Title: Azurocidin (AZU1), Homo sapiens [P20160]

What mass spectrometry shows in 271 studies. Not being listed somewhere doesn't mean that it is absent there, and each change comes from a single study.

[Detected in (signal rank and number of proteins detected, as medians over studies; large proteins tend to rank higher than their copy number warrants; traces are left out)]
* intervertebral disc (Homo sapiens with Mycobacterium tuberculosis) | rank 5 of 1400 (1 study)
* blood neutrophils | rank 16 of 3500 (10 studies, middle half 14 to 21)
* salivary gland stones | rank 8 of 190 (2 studies, 6 to 11)
* leukocytes | rank 22 of 880 (1 study)
* vertebra bone marrow | rank 66 of 5400 (1 study)
* kidney stone | rank 19 of 400 (1 study)
* vertebral bone marrow | rank 29 of 760 (1 study)
* white blood cells | rank 48 of 2100 (2 studies, 14 to 83)
* gingival crevicular fluid (Homo sapiens with microbial community) | rank 54 of 2500 (1 study)
* intervertebral disc | rank 41 of 1400 (1 study)
* neutrophils | rank 69 of 2900 (5 studies, 50 to 470)
* blood | rank 84 of 3400 (1 study)
* peripheral blood AML blasts | rank 110 of 5500 (1 study)
* rectal cancer | rank 95 of 4000 (1 study)
* pelvis bone marrow | rank 150 of 5500 (1 study)
* pelvis | rank 160 of 5400 (1 study)
* saliva (microbial community with Homo sapiens) | rank 76 of 1200 (2 studies, 23 to 130)
* low-density neutrophils | rank 120 of 3200 (1 study)
* drain fluid | rank 98 of 1500 (1 study)
* wound fluid | rank 73 of 750 (1 study)
* bone marrow | rank 190 of 3800 (2 studies, 25 to 350)
* dental calculus (microbial community with Homo sapiens) | rank 30 of 90 (4 studies, 26 to 47)
* skull bone marrow | rank 210 of 4300 (1 study)
* feces | rank 83 of 610 (1 study)
* dental plaque (microbial community with Homo sapiens) | rank 170 of 2500 (1 study)
* dental calculus | rank 23 of 40 (3 studies, 23 to 25)
* bone marrow leukemic blasts | rank 170 of 2200 (1 study)
* 3D intestinal model | rank 120 of 1100 (1 study)
* surgical drain fluid | rank 160 of 1700 (1 study)
* gingival crevicular fluid | rank 140 of 880 (1 study)
* colon | rank 240 of 2600 (4 studies, 160 to 950)
* cervix | rank 100 of 460 (1 study)
* sputum | rank 190 of 1400 (4 studies, 19 to 430)
* peripheral blood leukemia cells | rank 390 of 5600 (3 studies, 300 to 1200)
* 3D intestinal model (Homo sapiens with Entamoeba histolytica) | rank 190 of 1200 (1 study)
* municipal wastewater influent (microbial community with Homo sapiens) | rank 520 of 9000 (1 study)
* intermediate monocytes | rank 370 of 4100 (1 study)
* nasal secretions | rank 220 of 1400 (1 study)
* saliva | rank 150 of 630 (14 studies, middle half 110 to 220)
* stool | rank 120 of 370 (1 study)
* oral squamous cell carcinoma | rank 420 of 4600 (1 study)
* stratum corneum | rank 400 of 3500 (1 study)
* cerebrospinal fluid (Homo sapiens with Streptococcus pneumoniae) | rank 86 of 160 (1 study)
* vertebra | rank 520 of 5700 (1 study)
* skull | rank 480 of 4200 (2 studies, 110 to 840)
* feces (microbial community with Homo sapiens) | rank 300 of 1600 (2 studies, 110 to 480)
* occipital artery | rank 500 of 4200 (1 study)
* mural thrombus | rank 330 of 1700 (1 study)
* liver metastasis | rank 670 of 7000 (1 study)
* MV4-11 cells | rank 640 of 6300 (6 studies, 270 to 2400)
* head and neck squamous cell carcinoma tumor | rank 780 of 9200 (1 study)
* lung adenocarcinoma | rank 570 of 4800 (2 studies, 410 to 730)
* uterine fluid | rank 410 of 2400 (1 study)
* 3D bone model | rank 490 of 3300 (1 study)
* peripheral blood leukocytes | rank 550 of 4100 (1 study)
* lung | rank 720 of 5800 (5 studies, 140 to 1100)
* CD34+ bone marrow cells | rank 620 of 4100 (1 study)
* temporal artery | rank 660 of 4200 (1 study)
* bronchoalveolar lavage fluid (Homo sapiens with Severe acute respiratory syndrome coronavirus 2) | rank 280 of 720 (1 study)
* umbilical cord blood | rank 510 of 2200 (1 study)
* bile duct | rank 570 of 2800 (2 studies, 240 to 910)
* sonicate fluid | rank 480 of 1900 (2 studies, 380 to 580)
* vertebral bone | rank 210 of 360 (1 study)
* MOLM-13 cells | rank 870 of 5800 (3 studies, 360 to 1700)
* alveoli | rank 440 of 1400 (1 study)
* bronchoalveolar lavage fluid | rank 510 of 1800 (5 studies, 83 to 1000)
* AML cells | rank 940 of 5700 (3 studies, 43 to 2300)
* carotid atherosclerotic plaque | rank 850 of 4400 (1 study)
* exocrine pancreas | rank 1100 of 6700 (1 study)
* thrombus | rank 560 of 1800 (2 studies, 130 to 990)
* leukemic stem/progenitor cells | rank 1200 of 7800 (1 study)
* glomeruli | rank 870 of 3800 (2 studies, 760 to 980)
* tumor interstitial fluid | rank 680 of 2200 (1 study)
* thoracic aorta | rank 1200 of 6800 (1 study)
* monocytes (Homo sapiens with Zika virus) | rank 790 of 2800 (1 study)
* mature scar | rank 560 of 1400 (1 study)
* spleen | rank 840 of 3200 (1 study)
* colorectal tumor | rank 960 of 4000 (5 studies, 420 to 2500)
* urine | rank 690 of 2100 (6 studies, 190 to 1600)
* colorectal adenoma | rank 1200 of 6300 (2 studies, 670 to 1800)
* meninges | rank 870 of 3100 (1 study)
* melanoma | rank 1200 of 6100 (2 studies, 370 to 2100)
* lung tumor | rank 1100 of 5100 (4 studies, 860 to 1700)
* peripheral blood mononuclear cells | rank 1300 of 6100 (4 studies, 450 to 3100)
* bone marrow plasma cells | rank 1200 of 4900 (2 studies, 540 to 1800)
* monocytes | rank 900 of 2900 (4 studies, 300 to 1600)
* OCI-AML2 cells | rank 1200 of 5200 (2 studies, 700 to 1800)
* urinary bladder | rank 950 of 3100 (2 studies, 870 to 1000)
* acute myeloid leukemia cells | rank 1200 of 4300 (1 study)
* lung alveoli | rank 750 of 1700 (1 study)
* CD8+ T cells | rank 950 of 2600 (1 study)
* prostate | rank 940 of 2500 (1 study)
* pancreatic tumor | rank 1400 of 5100 (4 studies, 400 to 2900)
* distal colon | rank 770 of 1600 (1 study)
* sperm | rank 1400 of 4500 (6 studies, 300 to 4000)
* Mono-Mac-6 cells | rank 1600 of 6000 (1 study)
* AML blasts | rank 1600 of 5800 (2 studies, 620 to 2600)
* tear fluid | rank 1100 of 2400 (5 studies, 230 to 1600)
* skin | rank 1300 of 3400 (4 studies, 1000 to 1700)
* pancreas | rank 1700 of 5500 (2 studies, 1200 to 2200)
* metastatic pancreatic ductal adenocarcinoma tumor | rank 1900 of 7000 (1 study)
* EOL-1 cells | rank 1800 of 5900 (1 study)
* granulosa cells | rank 1800 of 5700 (1 study)
* THP-1 macrophages | rank 1700 of 4800 (3 studies, 250 to 2200)
* mobilized peripheral blood CD34+ cells | rank 2200 of 8300 (1 study)
* PL-21 cells | rank 1900 of 5700 (1 study)
* proximal colon | rank 990 of 1600 (1 study)
* subcutaneous adipose tissue | rank 1800 of 4800 (2 studies, 1300 to 2400)
* decidua | rank 1100 of 1900 (1 study)
* CD34+ hematopoietic stem/progenitor cells | rank 2200 of 7000 (1 study)
* THP-1 cells | rank 2200 of 6100 (10 studies, middle half 1300 to 2600)
* pancreatic stroma | rank 2100 of 5300 (1 study)
* colon submucosa/wall | rank 1600 of 3000 (1 study)
* olfactory mucosa | rank 1700 of 3300 (1 study)
* Kasumi-1 cells | rank 2100 of 5000 (2 studies, 1700 to 2500)
* SKM-1 cells | rank 2300 of 6000 (1 study)
* breast tumor | rank 1500 of 2700 (2 studies, 660 to 2400)
* liver | rank 2100 of 4800 (14 studies, middle half 1200 to 2800)
* craniopharyngioma | rank 1800 of 3600 (1 study)
* glomerulus | rank 1300 of 1900 (1 study)
* monocyte-derived dendritic cells | rank 1400 of 2100 (1 study)
* ovarian carcinoma | rank 2000 of 4400 (1 study)
* breast | rank 2600 of 7300 (1 study)
* monocyte-derived macrophages | rank 2000 of 3900 (2 studies, 1500 to 2400)
* heart | rank 2000 of 4200 (1 study)
* U937 cells | rank 2200 of 4900 (3 studies, 1600 to 3800)
* HL-60 cells | rank 1900 of 3800 (2 studies, 440 to 3400)
* fibroblastic foci | rank 1700 of 2700 (1 study)
* epithelium overlying fibroblastic foci | rank 1700 of 2500 (1 study)
* ML-2 cells | rank 2600 of 5800 (1 study)
* SIG-M5 cells | rank 2700 of 5800 (1 study)
* PLB-985 cells | rank 2700 of 5900 (1 study)
* myocardium | rank 2700 of 6000 (1 study)
* melanoma tumor | rank 1800 of 2700 (1 study)
* brain | rank 2900 of 6300 (1 study)
* MM6 cells | rank 2800 of 5900 (1 study)
* pleura | rank 2900 of 5500 (1 study)
* OCI-AML3 cells | rank 3000 of 6000 (1 study)
* ovarian tumor | rank 3400 of 6800 (2 studies, 2100 to 4700)
* MUTZ-3 cells | rank 2700 of 4200 (1 study)
* Burkitt lymphoma tumor | rank 3000 of 4900 (1 study)
* exocrine pancreas parenchyma | rank 3500 of 5900 (1 study)
* medulloblastoma | rank 4300 of 8200 (1 study)
* pancreatic neuroendocrine neoplasm | rank 4000 of 7000 (1 study)
* medulloblastoma tumor | rank 4400 of 8300 (1 study)
* NB4 cells | rank 3700 of 6000 (1 study)
* THP-1 macrophages (Homo sapiens with Vaccinia virus) | rank 4600 of 7200 (1 study)
* tumor | rank 4300 of 6200 (1 study)
* colon goblet cells | rank 4700 of 6800 (1 study)

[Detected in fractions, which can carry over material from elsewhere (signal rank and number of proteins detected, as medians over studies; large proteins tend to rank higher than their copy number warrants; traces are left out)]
* neutrophils, neutrophil extracellular traps | rank 22 of 400 (2 studies, 13 to 32)
* 3D bone model, culture medium | rank 64 of 2300 (1 study)
* THP-1 cells, culture medium | rank 63 of 2000 (1 study)
* saliva, extracellular vesicles | rank 77 of 900 (2 studies, 76 to 78)
* red blood cells, membrane vesicles | rank 52 of 410 (1 study)
* lung, insoluble fraction | rank 98 of 1400 (1 study)
* salivary pellicle, 3-min pellicle | rank 70 of 440 (1 study)
* red blood cells, membranes | rank 89 of 440 (1 study)
* dental calculus, insoluble fraction (microbial community with Homo sapiens) | rank 73 of 290 (1 study)
* THP-1 macrophages, culture medium | rank 330 of 1200 (1 study)
* PLB-985 cells, extracellular vesicles | rank 400 of 1500 (1 study)
* PLB-985 cells, extracellular vesicles (Homo sapiens with Aspergillus fumigatus) | rank 460 of 1500 (1 study)

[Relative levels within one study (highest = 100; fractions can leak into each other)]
* MM1 cells 100, Mono-Mac-6 cells 56, Kasumi-1 cells 54, MOLM-13 cells 54, down to U-937 cells 10
* pelvis 100, vertebra 34, skull 18
* stromal vascular fraction 100, white adipose tissue 12
* NOMO-1 cells 100

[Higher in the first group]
* Crohn's disease affected area vs control [ascending colon biopsies from pediatric patients]: 6.6x (n=32)
* ulcerative colitis affected area vs control [ascending colon biopsies from pediatric patients]: 8.1x (n=30)
* 7 days storage vs immediate processing, citrate tube [large extracellular vesicles isolated from blood plasma of healthy adults]: 11x (n=3)
* 260 weeks of antiviral treatment vs baseline [serum of patients with chronic hepatitis B]: 2.1x (n=38)
* complicated lesion vs healthy artery [human carotid artery tissue]: quantified only in Complicated lesion (n=5)
* complicated lesion vs atheromatous plaque [human carotid artery tissue]: quantified only in Complicated lesion (n=5)
* colorectal cancer tumor vs adjacent normal tissue [colon tissue from colorectal cancer patients]: 3.5x (n=45)
* inflamed Crohn's disease vs non-IBD control [colon mucosa from surgical resections of humans]: 16x (n=8)
* colorectal cancer vs adenoma [colorectal carcinoma tissue vs colorectal adenoma tissue]: 4.8x (n=30)
* colorectal adenocarcinoma vs matched benign colonic mucosa [colorectal adenocarcinoma tissue of colorectal cancer patients vs colonic mucosa of colorectal cancer patients]: 15x (n=15)
* lesional vs non-lesional skin of psoriasis patients [laser-microdissected dermis of human skin biopsies]: quantified only in lesional (n=8)
* neoplastic parenchyma vs histologically healthy acinar parenchyma [microdissected parenchymal regions of pancreas from pancreatic ductal adenocarcinoma patients]: 3x (n=9)
* 14 days on 2D polystyrene vs day 0 [CD34-positive hematopoietic stem cells from mobilized peripheral blood of healthy donors, expanded in vitro]: 10x (n=4)
* 14 days on 3D PDMS scaffolds vs day 0 [CD34-positive hematopoietic stem cells from mobilized peripheral blood of healthy donors, expanded in vitro]: 10x (n=4)
* ulcer edge vs paired non-involved tissue [ileal biopsies from patients with Crohn's disease]: 4.8x (n=8)
* aneurysm tissue without thrombus vs control aorta [infrarenal abdominal aorta tissue from human adults]: 110x (n=5)
* Crohn's disease vs healthy control [intestinal biopsies (ileum or colon) from newly diagnosed, treatment-naive patients and healthy controls]: 24x (n=67)
* formalin-fixed paraffin-embedded vs fresh frozen preservation [WHO grade I meningioma tumour tissue from patients]: quantified only in FFPE (n=8)
* COX4I1 sgRNA vs control sgRNA [mitochondria isolated from human MOLM-13 Cas9-expressing leukemia cells]: 1.5x (n=3)
* 100 nM crenolanib vs DMSO control [human MOLM-14 acute myeloid leukemia cells]: 1.6x (n=3)
* skin incision vs contralateral non-incised skin [skin biopsies of human volunteers]: 31x (n=21)
* 2 days after wounding vs 1 day after wounding [full-thickness skin biopsies from leg wounds of healthy older adults]: 2.7x (n=14)
* 7 days after wounding vs 1 day after wounding [full-thickness skin biopsies from leg wounds of healthy older adults]: 2.1x (n=14)
* periprosthetic joint infection vs non-infectious arthroplasty failure [sonicate fluid from arthroplasty components removed at revision surgery from people]: 11x (n=24)
* postoperative leakage vs no leakage, day 3 after surgery [postoperative abdominal drain fluid from patients after pancreatic surgery]: 4.6x (n=14)
* MVA infection (12 h) vs mock-infected (12 h) [PMA-differentiated human THP-1 macrophages]: 1.7x (n=2)
* MVA infection with cytosine arabinoside (12 h) vs mock-infected (12 h) [PMA-differentiated human THP-1 macrophages]: 1.8x (n=2)
* reconditioning with whole blood vs decellularized [tissue-engineered human veins]: 3.4x (n=15)

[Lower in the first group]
* quiescent (G0) vs cycling (G1) [human acute myeloid leukemia cells sorted by cell-cycle state]: 11x (n=3)
* triple-negative breast tumor vs matched adjacent non-tumor tissue [surgically resected breast tissue from patients with triple-negative breast cancer]: 4.1x (n=9)
* sodium butyrate plus IL-5 (5 days) vs undifferentiated [human HL-60 clone 15 cells]: 1.8x (n=4)
* hepatocellular carcinoma tumor vs adjacent non-tumor tissue [liver tissue from patients with hepatocellular carcinoma]: 2x (n=124)
* hepatocellular carcinoma vs intrahepatic cholangiocarcinoma on normal liver [fresh-frozen tumour tissue from patients with liver or bile duct cancers]: 4.5x (n=6)
* lymphocyte-rich hepatocellular carcinoma vs adjacent normal tissue [formalin-fixed paraffin-embedded liver tissue from patients with hepatocellular carcinoma]: 4.5x (n=13)
* M1 macrophages vs monocytes [monocyte-derived myeloid cells from healthy human blood donors vs monocytes from healthy human blood donors]: quantified only in Monocytes (n=3)
* wild-type COX4I1 cDNA vs empty vector [mitochondria isolated from COX4I1-knockout human MOLM-13 leukemia cells]: 1.4x (n=3)
* 100 nM crenolanib vs DMSO control [extracellular vesicles secreted by human MOLM-14 acute myeloid leukemia cells]: 2.3x (n=3)
* 10 nM crenolanib plus 50 nM HPI-1 vs DMSO control [extracellular vesicles secreted by human MOLM-14 acute myeloid leukemia cells]: 2x (n=3)
* blood frozen at -80 °C for 21 days vs fresh, extruded vesicles [erythrocyte membrane vesicles extruded from ghosts of human donor erythrocytes]: 6.8x (n=3)
* 0.22 um filtration vs non-processed [stimulated whole saliva pooled from healthy adult volunteers]: 2.5x (n=3)
* 0.45 um filtration vs non-processed [stimulated whole saliva pooled from healthy adult volunteers]: 3.1x (n=3)
* primary ciliary dyskinesia vs cystic fibrosis before therapy [sputum of adults and adolescents]: 1.8x (n=29)
* ELX/TEZ/IVA treatment vs baseline before treatment [sputum of people with cystic fibrosis]: 1.8x (n=23)
* Semliki Forest virus infection vs mock [human THP-1 cells]: 1.9x (n=4)
* TNF plus cycloheximide (4 h) vs before treatment [culture supernatant of human THP-1 cells]: 1.9x (n=4)
* TNF plus cycloheximide (24 h) vs before treatment [culture supernatant of human THP-1 cells]: 4.9x (n=4)
* PMA-differentiated M0 macrophages vs undifferentiated THP-1 monocytes [PMA-differentiated human THP-1 macrophages vs human THP-1 cells]: quantified only in THP-1 monocytes (n=3)
* TNF plus Smac mimetic plus IDN-6556 (3 h) vs untreated [culture supernatant of human U937 cells]: 2.6x (n=4)
* TNF plus Smac mimetic plus IDN-6556 (7 h) vs untreated [culture supernatant of human U937 cells]: 10x (n=4)
* IDN-6556 added to TNF plus Smac mimetic (7 h) [culture supernatant of human U937 cells]: 11x (n=4)
* osteoblastic vs osteolytic prostate cancer bone metastasis [decalcified lumbar vertebral cancellous bone from human cadavers]: 3.1x (n=14)

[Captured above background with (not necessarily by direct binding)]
* nanoparticle set A enrichment vs no nanoparticles [human cerebrospinal fluid peptides in the flow-through of mixed-mode anion exchange glycopeptide enrichment]: quantified only in Nanoparticle A (n=2)
* nanoparticle set B enrichment vs no nanoparticles [human cerebrospinal fluid peptides in the flow-through of mixed-mode anion exchange glycopeptide enrichment]: quantified only in Nanoparticle B (n=2)
* C5a peptidase pull-down vs GFP alone [Strep-Tactin pull-downs from pooled human saliva]: 6x (n=3, technical repeats)

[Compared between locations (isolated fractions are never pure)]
* immune-enriched vs tumor-enriched cellular neighborhood [archival FFPE triple-negative breast cancer tissue, laser-microdissected cellular neighborhoods]: 16x higher (n=4)
* epithelium overlying fibroblastic foci vs IPF alveoli [laser-capture microdissected formalin-fixed lung tissue from humans]: 3.1x lower (n=11)
* fibroblastic foci vs IPF alveoli [laser-capture microdissected formalin-fixed lung tissue from humans]: 2.5x lower (n=12)
* hepatic stellate cells vs hepatocytes [Homo sapiens]: quantified only in Hepatocytes (n=3)
* low-density vs normal-density neutrophils, both from G-CSF-treated donors [Homo sapiens]: 3x lower (n=6)
* monocytes vs CD8+ T cells [Homo sapiens]: 29x higher (n=4)
* skull vs pelvis [Homo sapiens]: 5.5x lower (n=15)
* skull vs vertebra [Homo sapiens]: 1.9x lower (n=15)
* whole adipose tissue vs stromal vascular fraction [Homo sapiens]: 6.9x lower (n=7)